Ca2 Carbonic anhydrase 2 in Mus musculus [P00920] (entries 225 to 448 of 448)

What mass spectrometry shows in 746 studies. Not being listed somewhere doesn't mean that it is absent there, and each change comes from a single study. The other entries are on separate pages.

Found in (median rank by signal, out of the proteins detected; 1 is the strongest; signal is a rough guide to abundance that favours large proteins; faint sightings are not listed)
• back skin dermis	#1100 of 1900 (1 study)
• cortical astrocytes	#2200 of 6500 (1 study)
• liver endothelial cells	#1800 of 4100 (1 study)
• lung neutrophils	#1800 of 4000 (2 studies, 1400 to 2100)
• dentate gyrus	#1700 of 3800 (2 studies, 400 to 3000)
• spinal cord macrophages	#2600 of 8400 (1 study)
• pancreatic epithelial cells	#2200 of 5400 (1 study)
• activated B cells	#2700 of 7800 (2 studies, 2700 to 2800)
• spinal cord neural stem cells	#2300 of 5400 (1 study)
• J774A.1 cells	#2500 of 5900 (1 study)
• retinal progenitor cells	#2200 of 4700 (1 study)
• cultured hippocampal neurons	#2200 of 4400 (1 study)
• bone marrow inflammatory monocytes	#2700 of 6700 (1 study)
• bone marrow-derived macrophages	#2600 of 5800 (2 studies, 2400 to 2800)
• peritoneal mast cells	#2300 of 4700 (1 study)
• glomerular endothelial cells	#2200 of 4000 (1 study)
• spleen T cells	#2200 of 3300 (1 study)
• liver sinusoidal endothelial cells	#3100 of 6500 (1 study)
• CD8+ T cells	#3300 of 7100 (5 studies, 1400 to 4500)
• cortical neurons	#3300 of 6900 (3 studies, 3200 to 4800)
• spinal cord stem cell cultures	#2800 of 4900 (1 study)
• iKras PDAC cells	#2900 of 5100 (1 study)
• T cells	#3300 of 6100 (1 study)
• hepatocytes	#3200 of 5300 (4 studies, 2100 to 4400)
• hippocampal neurons	#3800 of 7300 (2 studies, 2600 to 5100)
• round spermatids	#3300 of 5200 (1 study)
• pancreatic islets	#3600 of 5900 (3 studies, 910 to 4300)
• pancreatic cancer cells	#4800 of 7100 (1 study)
• primary neurons	#5900 of 9200 (1 study)

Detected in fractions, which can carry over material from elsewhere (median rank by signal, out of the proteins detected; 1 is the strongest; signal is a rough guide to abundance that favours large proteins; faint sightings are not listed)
• retina outer nuclear layer, outer nuclear layer	#31 of 3200 (1 study)
• lung, soluble fraction	#34 of 1900 (1 study)
• hippocampus, cytosol	#75 of 7800 (1 study)
• cerebral cortex, cytosol	#88 of 8200 (1 study)
• brain, myelin	#24 of 550 (3 studies, 23 to 140)
• retina photoreceptor segments, photoreceptor segments	#59 of 3000 (1 study)
• brain microvessels, microvascular fragments	#120 of 9100 (1 study)
• hippocampus, soluble fraction	#50 of 1500 (1 study)
• RAW264.7 cells, culture medium	#47 of 680 (1 study)
• lung, insoluble fraction	#82 of 2000 (1 study)
• feces, extracellular proteins (Mus musculus with microbial community)	#44 of 370 (1 study)
• brain and spinal cord, myelin	#160 of 4400 (1 study)
• dental epithelium, nucleus	#110 of 2000 (1 study)
• retina, membranes	#190 of 4200 (1 study)
• brain, extracellular vesicles	#140 of 1700 (4 studies, 94 to 350)
• gonadal white adipocytes, culture medium	#280 of 6900 (1 study)
• synaptosomes	#180 of 2300 (2 studies, 150 to 220)
• brain, synaptoneurosomes	#260 of 4300 (1 study)
• dental epithelium, cytoplasm	#110 of 790 (1 study)
• spinal cord, insoluble fraction	#250 of 3800 (1 study)
• inferior colliculus, synaptosome-enriched P2 fraction	#290 of 4700 (1 study)
• brain, mitochondria	#240 of 2400 (3 studies, 190 to 260)
• striatum, synaptosomes	#470 of 7800 (1 study)
• triceps brachii muscle, soluble fraction	#150 of 720 (1 study)
• hippocampus, P2 membrane fraction	#300 of 2900 (1 study)
• blood serum, depleted of abundant proteins	#160 of 780 (3 studies, 130 to 670)
• brain, synaptic vesicles	#320 of 3100 (1 study)
• blood serum, HDL	#140 of 610 (1 study)
• bone marrow neutrophils, neutrophil extracellular traps	#400 of 4600 (1 study)
• cerebral cortex, synaptosomes	#480 of 6400 (2 studies, 160 to 810)
• frontal cortex, synaptosomes	#330 of 2800 (1 study)
• blood serum, glycoprotein enrichment	#160 of 600 (1 study)
• embryonic stem cells, cytosol	#410 of 3300 (1 study)
• Renca cells, extracellular vesicles	#210 of 840 (1 study)
• brain, amyloid plaques	#180 of 610 (1 study)
• heart, mitochondria	#340 of 2000 (1 study)
• kidney, extracted fraction	#360 of 2300 (1 study)
• liver, cytoplasm	#630 of 6600 (1 study)
• cerebral cortex, synaptoneurosomes	#570 of 5500 (2 studies, 200 to 930)
• bone marrow c-Kit+ cells, culture medium	#250 of 1000 (1 study)
• heart, membranes	#510 of 3800 (2 studies, 500 to 520)
• hippocampus, synaptosomes	#590 of 4900 (4 studies, 240 to 900)
• cortical cultures, culture medium (Mus musculus with Human alphaherpesvirus 1)	#430 of 2600 (1 study)
• brain, membranes	#520 of 3700 (4 studies, 30 to 1100)
• cortical cultures, culture medium	#440 of 2500 (1 study)
• bone marrow neutrophils, neutrophil extracellular traps (Mus musculus with SFTS virus)	#580 of 4200 (1 study)
• skeletal muscle, cytosol	#370 of 1500 (1 study)
• skeletal muscle, soluble fraction	#530 of 3100 (1 study)
• striatum, synaptic membranes	#490 of 2400 (1 study)
• liver, membranes	#630 of 3500 (1 study)
• small intestinal epithelial cells, cytosol	#820 of 4900 (1 study)
• brain, synaptosomes	#500 of 1800 (1 study)
• astrocytes, culture medium	#740 of 3400 (1 study)
• gastrocnemius muscle, soluble fraction	#840 of 4300 (1 study)
• brown adipose tissue, mitochondria	#740 of 2900 (2 studies, 370 to 1100)
• heart left ventricle, soluble fraction	#950 of 3800 (1 study)
• kidney, nuclear extract	#1300 of 7200 (1 study)
• stem cells, chromatin	#1200 of 4300 (1 study)
• lung, nuclear extract	#1500 of 7400 (1 study)
• bone marrow, cytoplasm	#2000 of 7300 (1 study)

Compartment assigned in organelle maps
• cytosol	E14TG2a cells
• cytoplasm	liver

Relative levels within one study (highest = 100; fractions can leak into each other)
• lung 100, spleen 67, kidney 56, heart 56, down to liver 29
• kidney 100, brain 94, liver 34
• lung 100, kidney 74, spleen 13, thymus 1
• tendon 100, skeletal muscle 43, muscle-tendon junction 23
• microglia 100, cultured microglia 11
• bone marrow 100, heart 99, stomach 88, spleen 86, down to small intestine 5
• dorsal spinal cord 100, sciatic nerve 17, dorsal root ganglion 12, paw skin 9
• fractions of neural stem cells: cytosol 100, whole 65, nucleus 21

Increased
• Eif4a1 knockout vs wild type [splenic B cells from Cd23-cre mice activated for 24 h on CD40L-expressing feeder cells with IL-4]: 1.6x (n=3)
• Myc knockout vs control [splenic follicular B cells from mice, sorted and activated in culture with anti-IgM and IL-4 for 24 h]: 1.7x (n=3)
• rapamycin vs no rapamycin, both with anti-IgM + anti-CD40 + IL-4 [primary B cells from mouse lymph nodes, activated in culture]: 2.2x (n=3)
• MYCi361 vs untreated, both activated [primary B cells from mouse lymph nodes]: 1.7x (n=3)
• TLR9 ligand added vs none, in wild-type B cells stimulated with anti-IgM and anti-CD40 [splenic CD23+ B cells from mice, purified and stimulated in vitro]: 1.5x (n=4)
• TLR9 ligand added vs none, in Rock1 knockout B cells stimulated with anti-IgM and anti-CD40 [splenic CD23+ B cells from mice, purified and stimulated in vitro]: 1.6x (n=4)
• mTOR inhibitor (5 days) vs normal E4.5 [single pre-implantation mouse embryos]: 2.4x (n=4)
• Lyve-1 knockout vs wild type [blood plasma of adult C57BL/6 mice]: 1.9x (n=6)
• 5 days after Trypanosoma brucei brucei infection vs before infection, in control Black mice [blood plasma of C57BL/6 (Black) mice]: 2.4x (n=4)
• 5 days after Trypanosoma brucei brucei infection vs before infection, in haptoglobin-knockout mice [blood plasma of haptoglobin-knockout mice]: 4.3x (n=4)
• malaria-associated ARDS at 7 days post-infection vs uninfected control [serum of adult male DBA/2 mice]: 7.1x (n=4)
• malaria-associated ARDS at 9 days post-infection vs uninfected control [serum of adult male DBA/2 mice]: 8.2x (n=4)
• malaria-associated ARDS at 7 days post-infection vs uninfected control [DTT/ACN-treated serum of adult male DBA/2 mice]: 4.7x (n=4)
• malaria-associated ARDS at 9 days post-infection vs uninfected control [DTT/ACN-treated serum of adult male DBA/2 mice]: 2.7x (n=4); this study has 2 more such comparisons
• Compound 27 Elovl1 inhibitor (5 days) vs vehicle [cytoplasmic fraction of bone marrow cells from INR leukemic mice co-cultured with bone marrow endothelial cells]: 7.2x (n=3)
• Compound 27 Elovl1 inhibitor (7 days) vs vehicle [membrane fraction of bone marrow cells from INR leukemic mice co-cultured with bone marrow endothelial cells]: 4.6x (n=3)
• leukemia with heterozygous mutant IL7R vs control pro/pre-B cells [sorted CD45-intermediate B220-intermediate IgM-negative pro- and pre-B cell precursors from bone marrow of mice]: 3.6x (n=3)
• Lamp2a knockout vs wild type [cortex and hippocampus of mouse brain]: 1.7x (n=3)
• 4 weeks vs 1 week of age [brain of C57BL/6J mice]: 6.2x (n=9)
• 3 months vs 1 month old, wild type [crude synaptic vesicle fraction from brains of mice]: 2.1x (n=3)
• 10 months vs 1 month old, wild type [crude synaptic vesicle fraction from brains of mice]: 1.9x (n=3)
• Igf2 GGCT motif deletion vs wild type [C2C12 mouse myoblast cell lysates]: 2.9x
• T-cadherin siRNA vs control siRNA [C2C12 mouse myotubes]: 1.7x (n=4)
• FOXK1 overexpression vs empty vector, both activated with CD3/CD28 for 48 h [primary CD4+ T cells from mice transduced with a Foxk1 vector vs primary CD4+ T cells from mice transduced with an empty vector]: 1.9x (n=4)
• PD184352 (2 uM) vs no inhibitor, both GP33-stimulated for 24 h [CD8 T cells sorted from lymph nodes of P14 TCR-transgenic mice after in vitro peptide stimulation]: 5.5x (n=3)
• Dot1l knockout vs wild type [mouse CD8 T cells activated and expanded in culture for 8 days]: 8.3x (n=4)
• SGC-0946 vs DMSO [mouse CD8 T cells activated and expanded in culture for 8 days]: 12x (n=4)
• Beng50 vs untreated, wild-type cells [cultured mouse cells with wild-type ZNG1]: 2.2x (n=4)
• Usp30 knockout vs wild type, IL-2 maintained [in vitro activated cytotoxic T lymphocytes from mouse, maintained in IL-2]: 5.8x (n=4)
• Usp30 knockout vs wild type, both restimulated with anti-CD3 for 4.5 h [in vitro activated cytotoxic T lymphocytes from mouse, maintained in IL-2]: 4x (n=4)
• Usp30 knockout vs wild type, both restimulated with anti-CD3 for 4.5 h plus cycloheximide [in vitro activated cytotoxic T lymphocytes from mouse, maintained in IL-2]: 5.3x (n=4)
• 6 h of epiblast-like cell induction vs untreated [mouse embryonic stem cells (E14TG2a) differentiated towards epiblast-like cells]: 1.7x (n=4)
• 24 h of epiblast-like cell induction vs untreated [mouse embryonic stem cells (E14TG2a) differentiated towards epiblast-like cells]: 3.1x (n=4)
• 48 h of epiblast-like cell induction vs untreated [mouse embryonic stem cells (E14TG2a) differentiated towards epiblast-like cells]: 4.5x (n=4)
• 72 h of epiblast-like cell induction vs untreated [mouse embryonic stem cells (E14TG2a) differentiated towards epiblast-like cells]: 3.9x (n=4)
• serum/LIF steady state vs 2iL ground state [mouse E14Tg2a embryonic stem cells]: 21x (n=3)
• epiblast-like stem cells (72 h) vs 2iL ground state [mouse E14Tg2a embryonic stem cells]: 5.8x (n=3)
• 2iL to serum/LIF for 1 day vs 2iL [mouse E14Tg2a embryonic stem cells]: 7.9x (n=3)
• 2iL to serum/LIF for 3 days vs 2iL [mouse E14Tg2a embryonic stem cells]: 6.2x (n=3); this study has 4 more such comparisons
• epiblast-like cells (48 h differentiation) vs naive embryonic stem cells, both wild type [epiblast-like cells differentiated for 48 h from mouse J1 embryonic stem cells vs naive mouse J1 embryonic stem cells cultured in 2i/LIF]: 16x (n=3)
• COX10 knockout vs wild type [gastrocnemius muscle of adult male mice]: 1.8x (n=3)
• 4 weeks vs 1 week of age [kidney of C57BL/6J mice]: 2.8x (n=10)
• K6W-Ub transgenic vs wild type, at postnatal day 1 [whole lenses of postnatal day 1 C57BL/6J mice]: 3.1x (n=3)
• postnatal day 30 vs postnatal day 1, wild type [whole lenses of postnatal day 30 C57BL/6J mice vs whole lenses of postnatal day 1 C57BL/6J mice]: 1.8x (n=3)
• CCl4 vs olive oil control [liver of male C57BL/6 mice]: 1.4x (n=3)
• CpG vs mock [MutuDC dendritic cell line from mouse]: 5.4x (n=3)
• bafilomycin A1 vs mock [MutuDC dendritic cell line from mouse]: 2.1x (n=3)
• Mfn2 knockout vs control, at 8 weeks [YFP-high sorted Purkinje neurons of mice]: 1.7x (n=3)
• Mycobacterium abscessus infection vs uninfected [microvesicles isolated from culture medium of mouse RAW 264.7 macrophages]: 1.6x (n=3)
• 14-week-old vs 4-week-old females [sciatic nerve of C57BL/6J mice]: 1.7x (n=3)
• cold (5 °C) vs thermoneutral (30 °C), 3 weeks [subcutaneous white adipose tissue of male C57BL/6J mice]: 1.7x (n=5)

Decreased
• Lactobacillus reuteri lysate vs untreated, day 8 of differentiation [3T3-L1 adipocytes differentiated in culture]: quantified only in control day 8 (n=4)
• high-fat diet vs regular chow diet, 6 months [aorta of Ldlr-deficient mice]: 2x (n=4)
• LPS + IL-4 stimulation vs naive [primary B cells from mouse lymph nodes, activated in culture]: 2.1x (n=3)
• activated vs naive [primary B cells from mouse lymph nodes]: 2.1x (n=3)
• LPS and IL-4 (24 h) vs naive [CD19+ B cells sorted from lymph nodes of adult C57BL/6 mice]: 1.7x (n=3)
• anti-CD40 + IL-4 (40 h) vs naive [B cells purified from lymph nodes of adult C57BL/6 mice]: 5.5x (n=3)
• anti-IgM (40 h) vs naive [B cells purified from lymph nodes of adult C57BL/6 mice]: 2.8x (n=3)
• anti-IgM + anti-CD40 (40 h) vs naive [B cells purified from lymph nodes of adult C57BL/6 mice]: 2.8x (n=3)
• anti-IgM + anti-CD40 + IL-4 (40 h) vs naive [B cells purified from lymph nodes of adult C57BL/6 mice]: 6.6x (n=3)
• anti-IgM + IL-4 (40 h) vs naive [B cells purified from lymph nodes of adult C57BL/6 mice]: 6.2x (n=3)
• FOXO inhibitor vs none, both under mTOR inhibitor for 2 days [single pre-implantation mouse embryos]: 1.8x (n=5)
• FOXO inhibitor vs none, both under mTOR inhibitor for 5 days [single pre-implantation mouse embryos]: 1.9x (n=4)
• 12 days after Trypanosoma brucei brucei infection vs before infection, in control Black mice [blood plasma of C57BL/6 (Black) mice]: 2.4x (n=3)
• 12 days after Trypanosoma brucei brucei infection vs before infection, in haptoglobin-knockout mice [blood plasma of haptoglobin-knockout mice]: 1.9x (n=3)
• GATA-2 -77 enhancer mutant vs wild type [FACS-sorted blood progenitor cells from mice]: 1.6x (n=3)
• chronic inflammation vs control, in CD11b-low precursors [Ly6C-high CD11b-low monocytes (homeostatic osteoclast precursors) sorted from bone marrow of mice]: 2.1x (n=4)
• Pex2 knockout vs control [brainstem of 10-day-old mice]: 1.6x (n=5)
• CD3/CD28 stimulation for 48 h vs not stimulated, Foxk1 knockout [CD8+ T cells from wild-type mice]: 5.1x (n=4)
• Pex2 knockout vs control [cerebral cortex of 10-day-old mice]: 1.6x (n=5)
• neonatal vs normal-hearing adult [cochleae of male BALB/c mice vs cochleae of adult male BALB/c mice]: 10x (n=3)
• DSS-induced colitis vs healthy control [colon of adult C57BL/6 mice]: 1.6x (n=2)
• DSS colitis vs untreated [FFPE colon tissue of mice]: 5.2x (n=3)
• wild-type C. rodentium-attached cells (6 dpi) vs uninfected [EpCAM+ colonic epithelial cells sorted from distal colon of C57BL/6 mice]: 8.1x (n=3)
• CRM12 C. rodentium-attached cells (6 dpi) vs uninfected [EpCAM+ colonic epithelial cells sorted from distal colon of C57BL/6 mice]: 4.8x (n=3)
• C. rodentium-attached vs non-attached cells, CRM12 infection at 6 dpi [EpCAM+ colonic epithelial cells sorted from distal colon of C57BL/6 mice]: 1.6x (n=3)
• 2i + LIF medium vs serum + LIF medium [46C mouse embryonic stem cells]: 3.2x (n=2)
• hypoxia (2% O2, 7 days) vs normoxia (20% O2) [mouse E14 embryonic stem cells cultured without feeders]: 1.9x (n=2)
• 8 weeks high-fat diet vs 8 weeks regular chow [epididymal visceral white adipose tissue of mice]: 2.4x (n=5)
• 4 weeks high-fat diet then 4 weeks chow vs 8 weeks regular chow [epididymal visceral white adipose tissue of mice]: 3.7x (n=5)
• medium from Atg7 knockout adipocytes vs medium from wild type adipocytes, both on high-fat diet [medium conditioned for 24 h by gonadal white adipose tissue adipocytes from high-fat-diet-fed mice]: 3x (n=4)
• day 4 neutrophils vs day 0 progenitors, control cells [neutrophils differentiated from mouse Hoxb8 cells for 4 days vs mouse Hoxb8 cell-derived progenitors, before differentiation]: 6x (n=3)
• wild-type Citrobacter rodentium infection vs uninfected [intestinal epithelial cells isolated from the colon of mice]: 2.7x (n=2)
• unilateral ureteral obstruction vs sham operation [kidney of adult mice]: 1.6x (n=5)
• postnatal day 1 vs embryonic day 15.5, wild type [whole lenses of postnatal day 1 C57BL/6J mice vs whole lenses of embryonic day 15.5 C57BL/6J mice]: 3x (n=3)
• Apc/Smad4 intestinal cancer cachexia vs wild-type littermates, females [liver of C57BL/6N-background mice]: 1.6x (n=2)
• Apc/Smad4 intestinal cancer cachexia vs wild-type littermates, males [liver of C57BL/6N-background mice]: 1.8x (n=2)
• 4 weeks vs 1 week of age [liver of C57BL/6J mice]: 2.4x (n=10)
• hepatocyte Tsc1 knockout vs wild type [livers of adult female mice after 24 h fasting]: 1.9x (n=4)
• hepatocyte Tsc1 knockout with RagA GTP vs wild type [livers of adult female mice after 24 h fasting]: 3.8x (n=4)
• bleomycin-induced fibrosis at day 28 vs healthy day 0 [lung tissue of mice]: 1.9x (n=4)
• E15.5 vs E14 [neocortex lysate of CD-1 mice]: 2x (n=3)
• hormone pellet (8 weeks) vs untreated [prostate tissue of mice]: 3.3x (n=7)
• R6/2 vs non-carrier, both with astrocyte-targeted ZFP [striatum of mice]: 2x (n=3)
• IRE1 knockout vs wild type [murine T cells]: 1.6x (n=3)

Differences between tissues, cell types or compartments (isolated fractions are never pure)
• pericentric heterochromatin vs whole nuclei, brain [Mus musculus brain]: quantified only in brain nuclei (n=3)
• brain capillary fraction vs whole brain lysate [Mus musculus]: 1.7x lower (n=4)
• isolated brain endothelial cells vs full brain tissue [Mus musculus]: 2.1x lower (n=4)
• cerebellum vs hippocampus, males [Mus musculus synaptic membranes]: 2.7x higher (n=4)
• GFP-positive interneurons vs GFP-negative cells, both from sham mice [Mus musculus]: 6.8x lower (n=6)
• GFP-positive interneurons vs GFP-negative cells, both sham [Mus musculus]: 3.8x lower (n=6)
• cTECs vs mTECs [Mus musculus]: 2x lower (n=3)
• dorsal spinal cord vs dorsal root ganglia [Mus musculus]: 8.4x higher (n=6)
• RFP-positive vs reporter-negative cells [FACS-sorted cells from mouse embryonic stem cell-derived gastruloids]: 2.8x higher (n=3)
• heart vs skeletal muscle [Mus musculus]: 1.6x higher (n=4)
• kidney vs brain [Mus musculus]: 1.4x higher (n=2)
• kidney vs liver, ZT4 [Mus musculus nuclear extract]: 3.6x higher (n=3)
• kidney vs liver, ZT7 [Mus musculus nuclear extract]: 4.2x higher (n=3)
• kidney vs liver, ZT10 [Mus musculus nuclear extract]: 2.2x higher (n=3)
• left atrium vs left ventricle [heart tissue of mice]: 2x higher (n=3)
• liver vs kidney [Mus musculus]: 1.9x lower (n=4)
• liver vs brain [Mus musculus]: 2.7x lower (n=2)
• lung vs liver [Mus musculus membranes]: 1.6x higher (n=3)
• lung vs liver, ZT7 [Mus musculus nuclear extract]: 6.6x higher (n=3)
• lung vs liver, ZT10 [Mus musculus nuclear extract]: 2x higher (n=3)
• nucleus vs whole cell input [mouse neural stem cells]: 3.1x lower (n=4)
• nucleus vs cytosol [mouse neural stem cells]: 4.8x lower (n=4)
• pDC vs cDC2 [Mus musculus]: 1.5x lower (n=4)
• preCFU-E vs preMegE, both wild type [Mus musculus]: 1.9x higher (n=3)
• outer nuclear layer vs photoreceptor segments, in control mice [Mus musculus]: 1.6x higher (n=6)
• right atrium vs right ventricle [heart tissue of mice]: 2x higher (n=3)
• somites vs anterior PSM at timepoint 2 [Mus musculus]: 1.9x lower (n=4)
• tendon vs central muscle [soleus muscle of mice, dissected into parts]: 2.3x higher (n=4)
• tendon vs muscle-tendon junction [soleus muscle of mice, dissected into parts]: 4.1x higher (n=4)
• thymus vs spleen [Mus musculus]: 56x lower (n=3)